**mpl – UDP-N-acetylmuramate--L-alanyl-gamma-D-glutamyl-meso-2,6-diaminoheptandioate ligase in Escherichia coli**

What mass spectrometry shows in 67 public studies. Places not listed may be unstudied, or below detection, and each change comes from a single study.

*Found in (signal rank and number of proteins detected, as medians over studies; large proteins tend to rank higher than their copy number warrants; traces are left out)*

* cultured cells (Escherichia coli with Escherichia virus T7) — no. 510 of 2700 (1 study)
* cultured cells — no. 580 of 1700 (59 studies, middle half 470 to 770)
* cultured cells (Escherichia coli with Eggerthella lenta) — no. 540 of 1300 (1 study)
* biofilm — no. 740 of 2100 (2 studies, 720 to 760)
* adhered cells — no. 600 of 1000 (1 study)
* cultured cells (Escherichia coli with Escherichia phage hildybeyeler) — no. 950 of 2400 (1 study)
* cultured cells (Escherichia coli with Piromyces finnis) — no. 780 of 1600 (1 study)

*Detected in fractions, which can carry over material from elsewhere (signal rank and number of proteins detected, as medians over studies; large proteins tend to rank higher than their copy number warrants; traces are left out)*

* cultured cells, 50S ribosomal particles — no. 260 of 860 (1 study)
* cultured cells, soluble high molecular weight fraction — no. 420 of 1800 (1 study)
* cultured cells, soluble fraction — no. 580 of 2100 (1 study)

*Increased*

* Escherichia coli ATCC 25922 grown to early stationary phase in Mueller-Hinton broth; nitroxoline-resistant mutant M7 vs wild type: 1.5x (n=4)
* Escherichia coli K-12 MG1655 cultures; 5x rnpA49 amplification vs rnpA49 parent, both at 40 C: 1.3x (n=2)
* engineered formatotrophic Escherichia coli K4 strains; evolved K4Me1 vs K4e parental strain: 1.8x (n=3)
* engineered formatotrophic Escherichia coli K4 strains; evolved K4Me2 vs K4e parental strain: 1.7x (n=3)
* Escherichia coli cells grown in M9 minimal medium; glucose plus casamino acids vs glucose only, strain LY177: 1.6x (n=3)

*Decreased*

* Escherichia coli K-12 cells growing in LB; 90 min outgrowth vs stationary phase (0 min): 1.6x (n=2)

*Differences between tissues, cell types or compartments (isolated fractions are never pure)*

* Escherichia coli cultured cells; outer membrane vesicles vs parent whole bacteria: 17x lower (n=3)